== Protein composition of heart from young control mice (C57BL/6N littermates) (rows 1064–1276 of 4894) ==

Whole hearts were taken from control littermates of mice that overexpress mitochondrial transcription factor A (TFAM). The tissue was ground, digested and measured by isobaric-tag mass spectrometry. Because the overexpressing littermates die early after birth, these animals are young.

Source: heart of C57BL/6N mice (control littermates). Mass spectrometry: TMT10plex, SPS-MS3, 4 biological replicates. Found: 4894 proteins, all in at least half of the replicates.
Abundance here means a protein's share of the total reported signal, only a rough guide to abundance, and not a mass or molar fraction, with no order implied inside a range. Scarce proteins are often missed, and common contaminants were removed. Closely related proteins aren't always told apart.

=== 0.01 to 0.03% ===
- 1110002E22Rik, Uncharacterized protein C4orf54 homolog
- Aamdc, Mth938 domain-containing protein
- Aarsd1, Alanyl-tRNA editing protein Aarsd1
- Acp6, Lysophosphatidic acid phosphatase type 6
- Acsf3, Malonate--CoA ligase ACSF3, mitochondrial
- Acyp1, Acylphosphatase-1
- Adhfe1, Hydroxyacid-oxoacid transhydrogenase, mitochondrial
- Adsl, Adenylosuccinate lyase
- Akap1, A-kinase anchor protein 1, mitochondrial
- Alpk3, Alpha-protein kinase 3
- Alyref, THO complex subunit 4
- Anp32e, Acidic leucine-rich nuclear phosphoprotein 32 family member E
- Anxa7, Annexin A7
- Ap3b1, AP-3 complex subunit beta-1
- Api5, Apoptosis inhibitor 5
- Apoo, MICOS complex subunit Mic26
- Arhgdib, Rho GDP-dissociation inhibitor 2
- Armc1, Armadillo repeat-containing protein 1
- Atp5mf, ATP synthase F(0) complex subunit f, mitochondrial
- Atp6v1e1, V-type proton ATPase subunit E 1
- Bcam, Basal cell adhesion molecule
- Blvra, Biliverdin reductase A
- Bpgm, Bisphosphoglycerate mutase
- Bzw2, eIF5-mimic protein 1
- C1qbp, Complement component 1 Q subcomponent-binding protein, mitochondrial
- Cacybp, Calcyclin-binding protein
- Capza2, F-actin-capping protein subunit alpha-2
- Ccar2, Cell cycle and apoptosis regulator protein 2
- Ccdc124, Coiled-coil domain-containing protein 124
- Ccdc22, Coiled-coil domain-containing protein 22
- Cd34, Hematopoietic progenitor cell antigen CD34
- Cd36, Platelet glycoprotein 4
- Cdc42, Cell division control protein 42 homolog
- Cdh13, Cadherin-13
- Cdh2, Cadherin-2
- CEFIP, Cardiac-enriched FHL2-interacting protein
- Chmp4b, Charged multivesicular body protein 4b
- Clic1, Chloride intracellular channel protein 1
- Cnn1, Calponin-1
- Coa7, Cytochrome c oxidase assembly factor 7
- Cops8, COP9 signalosome complex subunit 8
- Cotl1, Coactosin-like protein
- Cpped1, Serine/threonine-protein phosphatase CPPED1
- Crip1, Cysteine-rich protein 1
- Cstb, Cystatin-B
- Ctsb, Cathepsin B
- Dcps, m7GpppX diphosphatase
- Dnaja2, DnaJ homolog subfamily A member 2
- Dnajb4, DnaJ homolog subfamily B member 4
- Dnajc8, DnaJ homolog subfamily C member 8
- Dnm2, Dynamin-2
- Dsg2, Desmoglein-2
- Eef1b, Elongation factor 1-beta
- Eftud2, 116 kDa U5 small nuclear ribonucleoprotein component
- Eif3d, Eukaryotic translation initiation factor 3 subunit D
- Eif3e, Eukaryotic translation initiation factor 3 subunit E
- Eif4g2, Eukaryotic translation initiation factor 4 gamma 2
- Eif4g3, Eukaryotic translation initiation factor 4 gamma 3
- Eif5, Eukaryotic translation initiation factor 5
- Epn1, Epsin-1
- Eps15l1, Epidermal growth factor receptor substrate 15-like 1
- Esyt1, Extended synaptotagmin-1
- F13a1, Coagulation factor XIII A chain
- Fam162a, Protein FAM162A
- Farsb, Phenylalanine--tRNA ligase beta subunit
- Fdx1, Adrenodoxin, mitochondrial
- Fgf1, Fibroblast growth factor 1
- Fkbp10, Peptidyl-prolyl cis-trans isomerase FKBP10
- Fkbp1a, Peptidyl-prolyl cis-trans isomerase FKBP1A
- Fundc2, FUN14 domain-containing protein 2
- Gdi1, Rab GDP dissociation inhibitor alpha
- Gfm2, Ribosome-releasing factor 2, mitochondrial
- Gimap4, GTPase IMAP family member 4
- Glg1, Golgi apparatus protein 1
- Glo1, Lactoylglutathione lyase
- Gmpr, GMP reductase 1
- Gmps, GMP synthase [glutamine-hydrolyzing]
- Gnb2, Guanine nucleotide-binding protein G(I)/G(S)/G(T) subunit beta-2
- Gng11, Guanine nucleotide-binding protein G(I)/G(S)/G(O) subunit gamma-11
- Gsta4, Glutathione S-transferase A4
- Gyg1, Glycogenin-1
- H1-1, Histone H1.1
- Hagh, Hydroxyacylglutathione hydrolase, mitochondrial
- Hnrnpdl, Heterogeneous nuclear ribonucleoprotein D-like
- Hnrnph3, Heterogeneous nuclear ribonucleoprotein H3
- Hspa1a/Hspa1b, Heat shock 70 kDa protein 1A
- Hsph1, Heat shock protein 105 kDa
- Ide, Insulin-degrading enzyme
- Igbp1, Immunoglobulin-binding protein 1
- Impdh2, Inosine-5'-monophosphate dehydrogenase 2
- Inppl1, Phosphatidylinositol 3,4,5-trisphosphate 5-phosphatase 2
- Itga6, Integrin alpha-6
- Itga7, Integrin alpha-7
- Itsn1, Intersectin-1
- Khdrbs3, KH domain-containing, RNA-binding, signal transduction-associated protein 3
- Kif1c, Kinesin-like protein KIF1C
- Klc4, Kinesin light chain 4
- Lars1, Leucine--tRNA ligase, cytoplasmic
- Lsm12, Protein LSM12
- Luzp1, Leucine zipper protein 1
- Macroh2a2, Core histone macro-H2A.2
- Map1b, Microtubule-associated protein 1B
- Map2k4, Dual specificity mitogen-activated protein kinase kinase 4
- Mapre2, Microtubule-associated protein RP/EB family member 2
- Mapre3, Microtubule-associated protein RP/EB family member 3
- Mat2a, S-adenosylmethionine synthase isoform type-2
- Mcee, Methylmalonyl-CoA epimerase, mitochondrial
- Metap2, Methionine aminopeptidase 2
- Mff, Mitochondrial fission factor
- Mmaa, Methylmalonic aciduria type A homolog, mitochondrial
- Mrpl19, Large ribosomal subunit protein bL19m
- Mrpl33, Large ribosomal subunit protein bL33m
- Mrpl45, Large ribosomal subunit protein mL45
- Mrps27, Small ribosomal subunit protein mS27
- Mrps30, Large ribosomal subunit protein mL65
- Msrb2, Methionine-R-sulfoxide reductase B2, mitochondrial
- Mtif2, Translation initiation factor IF-2, mitochondrial
- Mtres1, Mitochondrial transcription rescue factor 1
- Myl7, Myosin regulatory light chain 2, atrial isoform
- Mylk, Myosin light chain kinase, smooth muscle
- Naa50, N-alpha-acetyltransferase 50
- Nap1l1, Nucleosome assembly protein 1-like 1
- Ndufa11, NADH dehydrogenase [ubiquinone] 1 alpha subcomplex subunit 11
- Ndufa3, NADH dehydrogenase [ubiquinone] 1 alpha subcomplex subunit 3
- Ndufaf1, Complex I intermediate-associated protein 30, mitochondrial
- Ndufaf2, NADH dehydrogenase [ubiquinone] 1 alpha subcomplex assembly factor 2
- Ndufb6, NADH dehydrogenase [ubiquinone] 1 beta subcomplex subunit 6
- Ndufc2, NADH dehydrogenase [ubiquinone] 1 subunit C2
- Nop56, Nucleolar protein 56
- Nploc4, Nuclear protein localization protein 4 homolog
- Nub1, NEDD8 ultimate buster 1
- Nup153, Nuclear pore complex protein Nup153
- Ogdhl, 2-oxoglutarate dehydrogenase-like, mitochondrial
- Pacs1, Phosphofurin acidic cluster sorting protein 1
- Pals2, Protein PALS2
- Pex19, Peroxisomal biogenesis factor 19
- Pfkl, ATP-dependent 6-phosphofructokinase, liver type
- Pgam5, Serine/threonine-protein phosphatase PGAM5, mitochondrial
- Pgls, 6-phosphogluconolactonase
- Phldb1, Pleckstrin homology-like domain family B member 1
- Plg, Plasminogen
- Plxnb2, Plexin-B2
- Pnn, Pinin
- Ppbp, Chemokine subfamily B Cys-X-Cys
- Ppfibp1, Liprin-beta-1
- Ppm1a, Protein phosphatase 1A
- Ppm1b, Protein phosphatase 1B
- Ppm1g, Protein phosphatase 1G
- Prpf31, U4/U6 small nuclear ribonucleoprotein Prp31
- Prpf40a, Pre-mRNA-processing factor 40 homolog A
- Prpf8, Pre-mRNA-processing-splicing factor 8
- Prrc2a, Protein PRRC2A
- Psma3, Proteasome subunit alpha type-3
- Psmb7, Proteasome subunit beta type-7
- Psmd3, 26S proteasome non-ATPase regulatory subunit 3
- Psme3, Proteasome activator complex subunit 3
- Ptpn23, Tyrosine-protein phosphatase non-receptor type 23
- Puf60, Poly(U)-binding-splicing factor PUF60
- Rabep1, Rab GTPase-binding effector protein 1
- Rack1, Small ribosomal subunit protein RACK1
- Rala, Ras-related protein Ral-A
- Rars1, Arginine--tRNA ligase, cytoplasmic
- Rasip1, Ras-interacting protein 1
- Rbbp7, Histone-binding protein RBBP7
- Rbm10, RNA-binding protein 10
- Rbm3, RNA-binding protein 3
- Rpl12, Large ribosomal subunit protein uL11
- Rpl37a, Large ribosomal subunit protein eL43
- Rpsa, Small ribosomal subunit protein uS2
- Ruvbl2, RuvB-like 2
- S100a13, Protein S100-A13
- Sars1, Serine--tRNA ligase, cytoplasmic
- Sart3, Spliceosome associated factor 3, U4/U6 recycling protein
- Serpina1c, Alpha-1-antitrypsin 1-3
- Serpina3k, Serine (or cysteine) peptidase inhibitor, clade A, member 3K
- Serpina6, Corticosteroid-binding globulin
- Serpinb1a, Leukocyte elastase inhibitor A
- Sgcd, Delta-sarcoglycan
- Sh3bgr, SH3 domain-binding glutamic acid-rich protein
- Shank3, SH3 and multiple ankyrin repeat domains protein 3
- Slc25a20, Mitochondrial carnitine/acylcarnitine carrier protein
- Sltm, SAFB-like transcription modulator
- Smarca4, SWI/SNF-related matrix-associated actin-dependent regulator of chromatin subfamily A member 4
- Snrnp70, U1 small nuclear ribonucleoprotein 70 kDa
- Snrpa1, U2 small nuclear ribonucleoprotein A'
- Snrpd2, Small nuclear ribonucleoprotein Sm D2
- Spr, Sepiapterin reductase
- Sri, Sorcin
- Srsf2, Serine/arginine-rich splicing factor 2
- Srsf6, Serine/arginine-rich splicing factor 6
- Stk10, Serine/threonine-protein kinase 10
- Stoml2, Stomatin-like protein 2, mitochondrial
- Strn, Striatin
- Strn3, Striatin-3
- Styxl2, Serine/threonine/tyrosine-interacting-like protein 2
- Supt5h, Transcription elongation factor SPT5
- Supv3l1, ATP-dependent RNA helicase SUPV3L1, mitochondrial
- Syne2, Nesprin-2
- Tcea1, Transcription elongation factor A protein 1
- Tmsb4x, Thymosin beta-4
- Trnt1, CCA tRNA nucleotidyltransferase 1, mitochondrial
- Tubb5, Tubulin beta-5 chain
- Txn, Thioredoxin
- U2af2, Splicing factor U2AF 65 kDa subunit
- Ubl4a, Ubiquitin-like protein 4A
- Ubqln1, Ubiquilin-1
- Uchl3/Uchl4, Ubiquitin carboxyl-terminal hydrolase isozyme L3
- Vapb, Vesicle-associated membrane protein-associated protein B
- Vasp, Vasodilator-stimulated phosphoprotein
- Vps36, Vacuolar protein-sorting-associated protein 36
- Washc2, WASH complex subunit 2
- Wnk1, Serine/threonine-protein kinase WNK1
- Ylpm1, YLP motif-containing protein 1